**VIT_17s0000g03570 (Small nuclear ribonucleoprotein E) in Vitis vinifera**

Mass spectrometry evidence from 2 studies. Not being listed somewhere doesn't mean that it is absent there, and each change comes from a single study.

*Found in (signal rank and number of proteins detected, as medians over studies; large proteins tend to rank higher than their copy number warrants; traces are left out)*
  berry mesocarp	rank 790 of 1400 (1 study)
  leaf petiole	rank 1500 of 3900 (1 study)
  leaf petiole (Vitis vinifera with Grapevine red blotch virus)	rank 1800 of 4000 (1 study)

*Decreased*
  veraison vs pre-veraison [berry mesocarp of Niagara Rosada grapevine]: 3.2-fold (n=3)
  post-veraison vs pre-veraison [berry mesocarp of Niagara Rosada grapevine]: 5.9-fold (n=3)